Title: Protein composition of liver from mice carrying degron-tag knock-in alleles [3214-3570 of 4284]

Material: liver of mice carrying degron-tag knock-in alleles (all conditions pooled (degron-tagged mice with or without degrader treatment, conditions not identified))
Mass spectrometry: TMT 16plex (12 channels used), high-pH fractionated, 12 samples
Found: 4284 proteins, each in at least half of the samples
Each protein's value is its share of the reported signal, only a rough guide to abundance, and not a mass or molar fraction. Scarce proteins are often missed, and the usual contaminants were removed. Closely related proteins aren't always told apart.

gene,amount (ppm)
Lamb2,22
Mtch1,22
Flt4,22
Dock1,22
Rrm1,22
Sptlc1,22
Dapk2/Dapk3,22
Grb7,22
Ralb,22
Kif21a,22
Mob4,22
Fn3k,22
Ndufaf1,22
Tnpo3,22
Sdr42e1,22
Habp2,22
Itgb3,22
Xrn2,22
Nolc1,22
Pdcd2,22
Polr2b,22
Pla2g6,22
Rab32,22
Gpcpd1,22
Tsnax,22
Lyar,22
Slc25a32,22
Chmp1a,22
Arih2,22
Mpp1,22
Dennd5b,22
Hnf4a,21
Brox,21
Dmd,21
Surf4,21
Cox20,21
Timmdc1,21
Slc12a7,21
Ppm1k,21
Mtss1,21
Ppp2r1b,21
Stag2,21
Mapk14,21
Naa10/Naa11,21
Golga4,21
Tyk2,21
Exoc6,21
Snta1,21
Nol6,21
Ldlrap1,21
Itgav,21
Fcsk,21
Mgam,21
Tfip11,21
Vcpip1,21
Mrpl24,21
Git2,21
Gltp,21
Dusp23,21
Pakap,21
Tyw1,21
Pars2,21
Tbck,20
Q9CYS6,20
Arhgap1,20
Tbcc,20
Hspb1,20
Crp,20
Abhd12,20
Rragc,20
Zfpl1,20
Nqo1,20
Igfbp1,20
Nbas,20
Nemf,20
Tfrc,20
Siae,20
Mrpl51,20
Hpn,20
Rusf1,20
Ikbkg,20
Inf2,20
Asah2,20
Dync1li2,20
Fcho2,20
Agfg1,20
Magi3,20
Sltm,20
Ccdc124,20
Ttyh2,20
Slc16a10,20
Lmf1,19
Tex2,19
Ppp4r2,19
Trappc5,19
Commd8,19
Usf1/Usf2,19
Slc39a4,19
Ntpcr,19
Ctbp1,19
Lipt1,19
Nup35,19
Spryd7,19
Gpx3,19
Ube2l6,19
Shroom2,19
Slc6a12,19
Mrpl23,19
Tmem126a,19
Rngtt,19
Ints9,19
Acad12,19
U2surp,19
Tmem106b,19
Hectd3,19
Lsm14a,19
Ncstn,19
Cyp7a1,19
Slc3a2,19
Mff,19
Hip1,19
Tapbpl,19
Tp53rkb,19
Pggt1b,19
Dnajb2,19
Epb42,19
Pros1,19
Ppan,19
Wdr5,19
Coa5,19
Mink1,18
Znf593,18
Cldn3,18
Mrpl22,18
Nup37,18
Ctcf,18
Vps37a,18
Abcf2,18
Mrpl1,18
Smarcd2/Smarcd3/Smarcd1,18
Lmf2,18
Dhrs7b,18
St6gal1,18
Ugt3a1,18
Ranbp10,18
Rtp3,18
Pih1d1,18
Ubxn6,18
Rpa2,18
Safb2,18
Fau,18
Phlda1,18
Chil3,18
Enpp3,18
Exosc6,18
Rab17,18
Cox18,18
Farp2,18
Uqcc2,18
Tmem160,18
Srd5a1,18
Gnl3,18
Srsf11,18
Chuk,18
Ppp1r10,18
Atg5,18
Polr2e,18
Rpusd3,18
Mrps15,17
Stk16,17
Stk25,17
Zc3h14,17
Smap2,17
Ptpn11,17
Igfbp2,17
Mrpl9,17
Srpk1,17
Ckap4,17
2200002D01Rik,17
Dtnbp1,17
Timm22,17
Ndst1/Ndst4/Ndst3/…,17
Appl1,17
Aamp,17
Vps33a,17
Efr3a,17
Stk24,17
Cd300lg,17
Ptpn1,17
Pex7,17
Rmc1,17
Mpp7,17
Pomp,17
Brcc3,17
Ddx50,17
Eny2,17
Pes1,17
Lpgat1,17
Ggct,17
Iap,17
Tubg2/Tubg1,17
Esrp2,17
Cnpy4,17
Cpb2,17
Zhx2,17
Metap1d,17
Hdgfl2,17
Otud4,17
Mid1ip1,17
Chmp4b,17
Marchf5,17
Oasl1,16
Cdc73,16
Sgsh,16
Abcb6,16
Cd5l,16
Mtm1,16
Exoc1,16
Nasp,16
Mgst3,16
Prune1,16
Zc3h11a,16
Eif4e2,16
Larp7,16
Nelfa,16
Rnmt,16
Rapgef4,16
Ppp1r2,16
Fhl3,16
Gypc,16
Q91Z58,16
Il6st,16
Wdr43,16
Fig4,16
Poldip3,16
Clns1a,16
Klhdc4,16
Txndc15,16
Elmo3,16
Tma7,16
Shoc2,16
Psmg3,16
Ccdc51,16
Entpd1,16
C1rb/C1ra,16
Msrb2,16
Arrb1,16
Tbc1d9b,16
Erg28,15
Dpt,15
Hao2,15
Gbp8,15
Slc22a30,15
Znf281,15
Gosr2,15
Slc25a51,15
Mgat1,15
Thtpa,15
Tut1,15
Paxbp1,15
Sqle,15
St3gal1,15
Nop16,15
Maco1,15
Nmt2,15
Snrpe,15
Mark3,15
Bloc1s5,15
Wdr45,15
Acot9,15
Pde2a,15
Hmgcr,15
Yipf3,15
Upf2,15
Cyp20a1,15
Psme4,15
Hnrnph3,15
Gpr89,15
Cog8,15
Ggt5,15
Rmnd1,15
Zwint,15
Dr1,15
Q9D7E4,15
Mrpl14,15
Q6PIU9,14
Rab12,14
Igf2bp3,14
Mtif3,14
Cyb5r1,14
Snca,14
Mrps18a,14
Lancl2,14
Rtn3,14
Ahctf1,14
Tpm1,14
Vps16,14
Arvcf,14
Cpne2,14
Kank1,14
Mrpl2,14
Ptk2,14
Xrcc1,14
Arhgap42,14
Rbms1/Rbms3,14
Ankrd17,14
Wipi2,14
Tox4/Tox3,14
Zmym2,14
Mocs2,14
Slc25a44,14
Pex10,14
Trappc12,14
C1qc,14
Smpdl3a,14
Nr3c1,14
Heatr3,14
Tbce,14
Dysf,14
Kctd12,14
Mecp2,14
Carm1,14
Dhx30,14
Abtb1,14
Supv3l1,14
Tomm6,14
Chmp6,14
Aagab,14
Lgalsl,14
Rabep2,14
Phykpl,14
Nmnat3,14
Rdh19,14
Dut,14
Commd5,14
Lin7a,13
Trmu,13
Dmxl1,13
Dnajc2,13
Fmc1,13
Manba,13
Adam17,13
Rpf2,13
Polr2c,13
Gtf3c3,13
Mrpl21,13
Hgsnat,13
Tbcd,13
Mtg1,13
Lad1,13
Rab3gap2,13
Mup17,13
Csrp2,13
Serpina10,13
Pde12,13
B4galt5,13
Stx17,13